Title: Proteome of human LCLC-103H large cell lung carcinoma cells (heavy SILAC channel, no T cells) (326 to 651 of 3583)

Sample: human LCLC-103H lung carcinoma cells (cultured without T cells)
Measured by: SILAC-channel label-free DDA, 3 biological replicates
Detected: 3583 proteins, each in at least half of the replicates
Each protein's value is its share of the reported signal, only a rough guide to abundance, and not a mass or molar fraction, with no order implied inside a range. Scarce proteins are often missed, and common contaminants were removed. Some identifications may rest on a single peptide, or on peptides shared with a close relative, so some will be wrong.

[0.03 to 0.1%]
3-ketoacyl-CoA thiolase, mitochondrial (ACAA2) [P42765]
Acetyl-CoA acetyltransferase, mitochondrial (ACAT1) [P24752]
Acetyl-CoA acetyltransferase, cytosolic (ACAT2) [Q9BWD1]
Apoptotic chromatin condensation inducer in the nucleus (ACIN1) [Q9UKV3]
ATP-citrate synthase (ACLY) [P53396]
Aconitate hydratase, mitochondrial (ACO2) [Q99798]
Actin-related protein 3 (ACTR3) [P61158]
Adenosylhomocysteinase (AHCY) [P23526]
Activator of 90 kDa heat shock protein ATPase homolog 1 (AHSA1) [O95433]
Aminoacyl tRNA synthase complex-interacting multifunctional protein 1 (AIMP1) [Q12904]
Delta-1-pyrroline-5-carboxylate synthase (ALDH18A1) [P54886]
Aldehyde dehydrogenase, mitochondrial (ALDH2) [P05091]
Annexin A3 (ANXA3) [P12429]
Annexin A6 (ANXA6) [P08133]
Annexin A7 (ANXA7) [P20073]
Adipocyte plasma membrane-associated protein (APMAP) [Q9HDC9]
Rho GDP-dissociation inhibitor 1 (ARHGDIA) [P52565]
Sodium/potassium-transporting ATPase subunit beta-3 (ATP1B3) [P54709]
B-cell receptor-associated protein 31 (BCAP31) [P51572]
Bcl-2-associated transcription factor 1 (BCLAF1) [Q9NYF8]
Calcyclin-binding protein (CACYBP) [Q9HB71]
Calpain small subunit 1 (CAPNS1) [P04632]
Caprin-1 (CAPRIN1) [Q14444]
F-actin-capping protein subunit alpha-1 (CAPZA1) [P52907]
F-actin-capping protein subunit beta (CAPZB) [P47756]
Calpastatin (CAST) [P20810]
Carbonyl reductase [NADPH] 1 (CBR1) [P16152]
Chromobox protein homolog 3 (CBX3) [Q13185]
CD2-associated protein (CD2AP) [Q9Y5K6]
CD59 glycoprotein (CD59) [P13987]
Cytidine deaminase (CDA) [P32320]
Hsp90 co-chaperone Cdc37 (CDC37) [Q16543]
Cell division control protein 42 homolog (CDC42) [P60953]
Protein CDV3 homolog (CDV3) [Q9UKY7]
Clathrin light chain A (CLTA) [P09496]
Protein canopy homolog 2 (CNPY2) [Q9Y2B0]
Coatomer subunit beta (COPB1) [P53618]
Coatomer subunit beta' (COPB2) [P35606]
Coatomer subunit gamma-1 (COPG1) [Q9Y678]
Coronin-1C (CORO1C) [Q9ULV4]
Cytochrome c oxidase subunit 4 isoform 1, mitochondrial (COX4I1) [P13073]
Copine-1 (CPNE1) [Q99829]
Citrate synthase, mitochondrial (CS) [O75390]
Cleavage stimulation factor subunit 2 (CSTF2) [P33240]
Cancer/testis antigen family 45 member A2 (CT45A2/CT45A9/CT45A8) [Q5DJT8]
Src substrate cortactin (CTTN) [Q14247]
Cytochrome b5 (CYB5A) [P00167]
NADH-cytochrome b5 reductase 3 (CYB5R3) [P00387]
Cytochrome c1, heme protein, mitochondrial (CYC1) [P08574]
Drebrin (DBN1) [Q16643]
Dynactin subunit 2 (DCTN2) [Q13561]
DNA damage-binding protein 1 (DDB1) [Q16531]
Nucleolar RNA helicase 2 (DDX21) [Q9NR30]
ATP-dependent RNA helicase DDX3X (DDX3X) [O00571]
Protein DEK (DEK) [P35659]
Dihydrolipoyl dehydrogenase, mitochondrial (DLD) [P09622]
DnaJ homolog subfamily A member 1 (DNAJA1) [P31689]
Enoyl-CoA hydratase, mitochondrial (ECHS1) [P30084]
Eukaryotic translation initiation factor 1 (EIF1) [P41567]
Eukaryotic translation initiation factor 2 subunit 3 (EIF2S3/EIF2S3B) [P41091]
Eukaryotic translation initiation factor 3 subunit A (EIF3A) [Q14152]
Eukaryotic translation initiation factor 3 subunit B (EIF3B) [P55884]
Eukaryotic translation initiation factor 3 subunit I (EIF3I) [Q13347]
Eukaryotic initiation factor 4A-III (EIF4A3) [P38919]
Eukaryotic translation initiation factor 4 gamma 1 (EIF4G1) [Q04637]
Eukaryotic translation initiation factor 6 (EIF6) [P56537]
Gamma-enolase (ENO2) [P09104]
ERO1-like protein alpha (ERO1A) [Q96HE7]
Extended synaptotagmin-1 (ESYT1) [Q9BSJ8]
RNA-binding protein EWS (EWSR1) [Q01844]
Glucose-6-phosphate 1-dehydrogenase (G6PD) [P11413]
Glycine--tRNA ligase (GARS1) [P41250]
Trifunctional purine biosynthetic protein adenosine-3 (GART) [P22102]
Glutaminase kidney isoform, mitochondrial (GLS) [O94925]
Guanine nucleotide-binding protein G(i) subunit alpha-2 (GNAI2) [P04899]
Guanine nucleotide-binding protein G(I)/G(S)/G(T) subunit beta-1 (GNB1) [P62873]
Guanine nucleotide-binding protein G(I)/G(S)/G(O) subunit gamma-12 (GNG12) [Q9UBI6]
Golgin subfamily B member 1 (GOLGB1) [Q14789]
Glucose-6-phosphate isomerase (GPI) [P06744]
GrpE protein homolog 1, mitochondrial (GRPEL1) [Q9HAV7]
Histone H2A.V (H2AZ2/H2AZ1) [Q71UI9]
Histone H2B type 2-E (H2BC21/H2BC3/H2BC17/…) [Q16778]
Trifunctional enzyme subunit beta, mitochondrial (HADHB) [P55084]
Hepatoma-derived growth factor (HDGF) [P51858]
Vigilin (HDLBP) [Q00341]
Beta-hexosaminidase subunit beta (HEXB) [P07686]
3-hydroxyisobutyrate dehydrogenase, mitochondrial (HIBADH) [P31937]
Hexokinase-1 (HK1) [P19367]
HLA class I histocompatibility antigen, alpha chain G (HLA-G) [P17693]
High mobility group protein B2 (HMGB2) [P26583]
Hydroxymethylglutaryl-CoA synthase, cytoplasmic (HMGCS1) [Q01581]
Heterogeneous nuclear ribonucleoprotein A/B (HNRNPAB) [Q99729]
Heterogeneous nuclear ribonucleoprotein H2 (HNRNPH2) [P55795]
Heterogeneous nuclear ribonucleoprotein H3 (HNRNPH3) [P31942]
Heterogeneous nuclear ribonucleoprotein R (HNRNPR) [O43390]
Hypoxanthine-guanine phosphoribosyltransferase (HPRT1) [P00492]
Isoleucine--tRNA ligase, cytoplasmic (IARS1) [P41252]
MICOS complex subunit MIC60 (IMMT) [Q16891]
Lysine--tRNA ligase (KARS1) [Q15046]
KH domain-containing, RNA-binding, signal transduction-associated protein 1 (KHDRBS1) [Q07666]
Kinesin-1 heavy chain (KIF5B) [P33176]
Cytosol aminopeptidase (LAP3) [P28838]
Leucine--tRNA ligase, cytoplasmic (LARS1) [Q9P2J5]
Galectin-3 (LGALS3) [P17931]
LIM domain and actin-binding protein 1 (LIMA1) [Q9UHB6]
Lamin-B2 (LMNB2) [Q03252]
Lon protease homolog, mitochondrial (LONP1) [P36776]
Leukotriene A-4 hydrolase (LTA4H) [P09960]
Core histone macro-H2A.1 (MACROH2A1) [O75367]
Melanoma-associated antigen B2 (MAGEB2) [O15479]
Amine oxidase [flavin-containing] A (MAOA) [P21397]
Malate dehydrogenase, cytoplasmic (MDH1) [P40925]
C-1-tetrahydrofolate synthase, cytoplasmic (MTHFD1) [P11586]
Nicotinamide phosphoribosyltransferase (NAMPT) [P43490]
Acyl carrier protein, mitochondrial (NDUFAB1) [O14561]
Na(+)/H(+) exchange regulatory cofactor NHE-RF1 (NHERF1) [O14745]
Nucleoside diphosphate kinase A (NME1) [P15531]
Normal mucosa of esophagus-specific gene 1 protein (NMES1) [Q9C002]
RNA cytosine C(5)-methyltransferase NSUN2 (NSUN2) [Q08J23]
Nuclear migration protein nudC (NUDC) [Q9Y266]
ADP-sugar pyrophosphatase (NUDT5) [Q9UKK9]
Nuclear mitotic apparatus protein 1 (NUMA1) [Q14980]
Nuclear pore complex protein Nup153 (NUP153) [P49790]
Nuclear transport factor 2 (NUTF2) [P61970]
Prolyl 4-hydroxylase subunit alpha-1 (P4HA1) [P13674]
Protein kinase C and casein kinase substrate in neurons protein 2 (PACSIN2) [Q9UNF0]
Palladin (PALLD) [Q8WX93]
PALM2-AKAP2 fusion protein (PALM2AKAP2) [Q9Y2D5]
Poly [ADP-ribose] polymerase 1 (PARP1) [P09874]
Poly(rC)-binding protein 2 (PCBP2) [Q15366]
Protein-L-isoaspartate(D-aspartate) O-methyltransferase (PCMT1) [P22061]
Programmed cell death 6-interacting protein (PDCD6IP) [Q8WUM4]
Pyruvate dehydrogenase E1 component subunit beta, mitochondrial (PDHB) [P11177]
6-phosphogluconate dehydrogenase, decarboxylating (PGD) [P52209]
Membrane-associated progesterone receptor component 2 (PGRMC2) [O15173]
Plastin-3 (PLS3) [P13797]
Protein PML (PML) [P29590]
Podocalyxin (PODXL) [O00592]
Protein phosphatase 1G (PPM1G) [O15355]
Serine/threonine-protein phosphatase PP1-alpha catalytic subunit (PPP1CA) [P62136]
Protein arginine N-methyltransferase 1 (PRMT1) [Q99873]
Pre-mRNA-processing factor 19 (PRPF19) [Q9UMS4]
Proteasome subunit alpha type-1 (PSMA1) [P25786]
Proteasome subunit alpha type-6 (PSMA6) [P60900]
Proteasome subunit alpha type-7 (PSMA7) [O14818]
26S proteasome regulatory subunit 4 (PSMC1) [P62191]
26S proteasome regulatory subunit 7 (PSMC2) [P35998]
26S proteasome regulatory subunit 6B (PSMC4) [P43686]
26S proteasome non-ATPase regulatory subunit 1 (PSMD1) [Q99460]
26S proteasome non-ATPase regulatory subunit 11 (PSMD11) [O00231]
26S proteasome non-ATPase regulatory subunit 4 (PSMD4) [P55036]
Proteasome activator complex subunit 2 (PSME2) [Q9UL46]
Prothymosin alpha (PTMA) [P06454]
Glutamine--tRNA ligase (QARS1) [P47897]
Ras-related protein Rab-10 (RAB10) [P61026]
Ras-related protein Rab-2A (RAB2A) [P61019]
Ras-related protein Rab-7a (RAB7A) [P51149]
E3 SUMO-protein ligase RanBP2 (RANBP2) [P49792]
Ran GTPase-activating protein 1 (RANGAP1) [P46060]
Ras-related protein Rap-1b (RAP1B/RAP1BL) [P61224]
RNA-binding protein 8A (RBM8A) [Q9Y5S9]
RNA-binding motif protein, X chromosome (RBMX) [P38159]
RCC1-like G exchanging factor-like protein (RCC1L) [Q96I51]
Large ribosomal subunit protein uL1 (RPL10A) [P62906]
Large ribosomal subunit protein eL13 (RPL13) [P26373]
Large ribosomal subunit protein eL15 (RPL15) [P61313]
Large ribosomal subunit protein uL22 (RPL17) [P18621]
Large ribosomal subunit protein eL18 (RPL18) [Q07020]
Large ribosomal subunit protein uL14 (RPL23) [P62829]
Large ribosomal subunit protein uL3 (RPL3) [P39023]
Large ribosomal subunit protein uL30 (RPL7) [P18124]
Large ribosomal subunit protein eL8 (RPL7A) [P62424]
Large ribosomal subunit protein uL6 (RPL9) [P32969]
Dolichyl-diphosphooligosaccharide--protein glycosyltransferase subunit 1 (RPN1) [P04843]
Small ribosomal subunit protein uS17 (RPS11) [P62280]
Small ribosomal subunit protein uS11 (RPS14) [P62263]
Small ribosomal subunit protein eS17 (RPS17) [P08708]
Small ribosomal subunit protein uS13 (RPS18) [P62269]
Small ribosomal subunit protein uS5 (RPS2) [P15880]
Small ribosomal subunit protein uS10 (RPS20) [P60866]
Small ribosomal subunit protein eS25 (RPS25) [P62851]
Small ribosomal subunit protein eS7 (RPS7) [P62081]
RuvB-like 1 (RUVBL1) [Q9Y265]
RuvB-like 2 (RUVBL2) [Q9Y230]
Protein S100-A6 (S100A6) [P06703]
SAP domain-containing ribonucleoprotein (SARNP) [P82979]
Sterol carrier protein 2 (SCP2) [P22307]
Vesicle-trafficking protein SEC22b (SEC22B) [O75396]
Septin-2 (SEPTIN2) [Q15019]
Septin-9 (SEPTIN9) [Q9UHD8]
Serpin H1 (SERPINH1) [P50454]
Splicing factor 1 (SF1) [Q15637]
Splicing factor 3A subunit 1 (SF3A1) [Q15459]
Splicing factor 3A subunit 3 (SF3A3) [Q12874]
Splicing factor 3B subunit 3 (SF3B3) [Q15393]
SH3 domain-containing kinase-binding protein 1 (SH3KBP1) [Q96B97]
Mitochondrial dicarboxylate carrier (SLC25A10) [Q9UBX3]
Solute carrier family 25 member 3 (SLC25A3) [Q00325]
SRA stem-loop-interacting RNA-binding protein, mitochondrial (SLIRP) [Q9GZT3]
Spermine synthase (SMS) [P52788]
NHP2-like protein 1 (SNU13) [P55769]
Sorting nexin-1 (SNX1) [Q13596]
Nuclear body protein SP140-like protein (SP140L) [Q9H930]
Serine/arginine-rich splicing factor 2 (SRSF2) [Q01130]
Serine/arginine-rich splicing factor 6 (SRSF6) [Q13247]
Serine/arginine-rich splicing factor 7 (SRSF7) [Q16629]
Stomatin-like protein 2, mitochondrial (STOML2) [Q9UJZ1]
Serine-threonine kinase receptor-associated protein (STRAP) [Q9Y3F4]
TATA-binding protein-associated factor 2N (TAF15) [Q92804]
Transaldolase (TALDO1) [P37837]
Threonine--tRNA ligase 1, cytoplasmic (TARS1) [P26639]
Tubulin-specific chaperone A (TBCA) [O75347]
Treacle protein (TCOF1) [Q13428]
Transcription factor A, mitochondrial (TFAM) [Q00059]
Transferrin receptor protein 1 (TFRC) [P02786]
Protein-glutamine gamma-glutamyltransferase 2 (TGM2) [P21980]
Thyroid hormone receptor-associated protein 3 (THRAP3) [Q9Y2W1]
Mitochondrial import inner membrane translocase subunit Tim13 (TIMM13) [Q9Y5L4]
Transmembrane emp24 domain-containing protein 9 (TMED9) [Q9BVK6]
Tropomodulin-3 (TMOD3) [Q9NYL9]
Lamina-associated polypeptide 2, isoform alpha (TMPO) [P42166]
Tumor protein D52 (TPD52) [P55327]
Tumor protein D54 (TPD52L2) [O43399]
Tripeptidyl-peptidase 1 (TPP1) [O14773]
Heat shock protein 75 kDa, mitochondrial (TRAP1) [Q12931]
Transcription intermediary factor 1-beta (TRIM28) [Q13263]
E3 ubiquitin-protein ligase TRIM4 (TRIM4) [Q9C037]
Tubulin alpha-4A chain (TUBA4A) [P68366]
Tubulin beta-6 chain (TUBB6) [Q9BUF5]
Thioredoxin domain-containing protein 12 (TXNDC12) [O95881]
Splicing factor U2AF 35 kDa subunit (U2AF1) [Q01081]
Ubiquitin-associated protein 2-like (UBAP2L) [Q14157]
Ubiquitin-conjugating enzyme E2 N (UBE2N) [P61088]
Ubiquilin-1 (UBQLN1) [Q9UMX0]
Cytochrome b-c1 complex subunit 2, mitochondrial (UQCRC2) [P22695]
Cytochrome b-c1 complex subunit 6, mitochondrial (UQCRH) [P07919]
Ubiquitin carboxyl-terminal hydrolase 5 (USP5) [P45974]
Vesicle-associated membrane protein-associated protein A (VAPA) [Q9P0L0]
Valine--tRNA ligase (VARS1) [P26640]
Vacuolar protein sorting-associated protein 35 (VPS35) [Q96QK1]
Exportin-1 (XPO1) [O14980]

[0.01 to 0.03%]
Alanine--tRNA ligase, cytoplasmic (AARS1) [P49588]
Apoptosis-inducing factor 1, mitochondrial (AIFM1) [O95831]
GTP:AMP phosphotransferase AK3, mitochondrial (AK3) [Q9UIJ7]
Aldehyde dehydrogenase X, mitochondrial (ALDH1B1) [P30837]
Fructose-bisphosphate aldolase C (ALDOC) [P09972]
AP-2 complex subunit beta (AP2B1) [P63010]
Coatomer subunit delta (ARCN1) [P48444]
Atlastin-3 (ATL3) [Q6DD88]
ATP synthase F(1) complex subunit delta, mitochondrial (ATP5F1D) [P30049]
ATP synthase peripheral stalk subunit F6, mitochondrial (ATP5PF) [P18859]
BAG family molecular chaperone regulator 3 (BAG3) [O95817]
Multifunctional protein CAD (CAD) [P27708]
Cullin-associated NEDD8-dissociated protein 1 (CAND1) [Q86VP6]
Cell cycle and apoptosis regulator protein 2 (CCAR2) [Q8N163]
Cadherin-2 (CDH2) [P19022]
MICOS complex subunit MIC19 (CHCHD3) [Q9NX63]
Coatomer subunit alpha (COPA) [P53621]
Cytochrome c oxidase subunit 6B1 (COX6B1) [P14854]
Cystatin-B (CSTB) [P04080]
Drebrin-like protein (DBNL) [Q9UJU6]
ATP-dependent RNA helicase DDX1 (DDX1) [Q92499]
Probable ATP-dependent RNA helicase DDX17 (DDX17) [Q92841]
DnaJ homolog subfamily B member 1 (DNAJB1) [P25685]
DnaJ homolog subfamily B member 11 (DNAJB11) [Q9UBS4]
Dihydropyrimidinase-related protein 2 (DPYSL2) [Q16555]
Deoxyuridine 5'-triphosphate nucleotidohydrolase, mitochondrial (DUT) [P33316]
EH domain-containing protein 4 (EHD4) [Q9H223]
Eukaryotic translation initiation factor 3 subunit C (EIF3C/EIF3CL) [Q99613]
Eukaryotic translation initiation factor 3 subunit F (EIF3F) [O00303]
Eukaryotic translation initiation factor 3 subunit J (EIF3J) [O75822]
Eukaryotic translation initiation factor 5 (EIF5) [P55010]
Elongin-C (ELOC) [Q15369]
Endoplasmic reticulum resident protein 44 (ERP44) [Q9BS26]
Electron transfer flavoprotein subunit alpha, mitochondrial (ETFA) [P13804]
Guanine nucleotide-binding protein G(I)/G(S)/G(T) subunit beta-2 (GNB2) [P62879]
Progranulin (GRN) [P28799]
Glutathione S-transferase omega-1 (GSTO1) [P78417]
Histone H1.2 (H1-2) [P16403]
Histone H2A type 2-B (H2AC21) [Q8IUE6]
HLA class I histocompatibility antigen, C alpha chain (HLA-C) [P10321]
Peroxisomal multifunctional enzyme type 2 (HSD17B4) [P51659]
Putative heat shock protein HSP 90-beta 2 (HSP90AB2P) [Q58FF8]
Isocitrate dehydrogenase [NADP], mitochondrial (IDH2) [P48735]
Jupiter microtubule associated homolog 1 (JPT1) [Q9UK76]
Leucine-rich repeat flightless-interacting protein 1 (LRRFIP1) [Q32MZ4]
Putative RNA-binding protein Luc7-like 2 (LUC7L2) [Q9Y383]
Microtubule-associated protein RP/EB family member 1 (MAPRE1) [Q15691]
Nascent polypeptide-associated complex subunit alpha, muscle-specific form (NACA) [E9PAV3]
Asparagine--tRNA ligase, cytoplasmic (NARS1) [O43776]
Nucleolar protein 58 (NOP58) [Q9Y2X3]
Bifunctional phosphoribosylaminoimidazole carboxylase/phosphoribosylaminoimidazole succinocarboxamide synthetase (PAICS) [P22234]
Programmed cell death protein 5 (PDCD5) [O14737]
Membrane-associated progesterone receptor component 1 (PGRMC1) [O00264]
Peptidyl-prolyl cis-trans isomerase F, mitochondrial (PPIF) [P30405]
Pre-mRNA-processing-splicing factor 8 (PRPF8) [Q6P2Q9]
Proteasome subunit alpha type-4 (PSMA4) [P25789]
Proteasome subunit beta type-1 (PSMB1) [P20618]
26S proteasome regulatory subunit 8 (PSMC5) [P62195]
Ras-related protein Rab-1B (RAB1B) [Q9H0U4]
UV excision repair protein RAD23 homolog B (RAD23B) [P54727]
Large ribosomal subunit protein uL23 (RPL23A) [P62750]
Large ribosomal subunit protein eL30 (RPL30) [P62888]
Dolichyl-diphosphooligosaccharide--protein glycosyltransferase subunit 2 (RPN2) [P04844]
Small ribosomal subunit protein uS15 (RPS13) [P62277]
Small ribosomal subunit protein uS8 (RPS15A) [P62244]
Small ribosomal subunit protein uS4 (RPS9) [P46781]
RNA transcription, translation and transport factor protein (RTRAF) [Q9Y224]
Protein S100-A13 (S100A13) [Q99584]
U4/U6.U5 tri-snRNP-associated protein 1 (SART1) [O43290]
Secernin-1 (SCRN1) [Q12765]
Splicing factor 3B subunit 1 (SF3B1) [O75533]
S-phase kinase-associated protein 1 (SKP1) [P63208]
Solute carrier family 2, facilitated glucose transporter member 1 (SLC2A1) [P11166]
Small nuclear ribonucleoprotein Sm D2 (SNRPD2) [P62316]
Sorting nexin-9 (SNX9) [Q9Y5X1]
Serrate RNA effector molecule homolog (SRRT) [Q9BXP5]
Translocon-associated protein subunit alpha (SSR1) [P43307]
FACT complex subunit SSRP1 (SSRP1) [Q08945]
182 kDa tankyrase-1-binding protein (TNKS1BP1) [Q9C0C2]
Transportin-1 (TNPO1) [Q92973]
Tubulin alpha-1C chain (TUBA1C) [Q9BQE3]
General vesicular transport factor p115 (USO1) [O60763]
Synaptic vesicle membrane protein VAT-1 homolog (VAT1) [Q99536]
Tryptophan--tRNA ligase, cytoplasmic (WARS1) [P23381]
Tyrosine--tRNA ligase, cytoplasmic (YARS1) [P54577]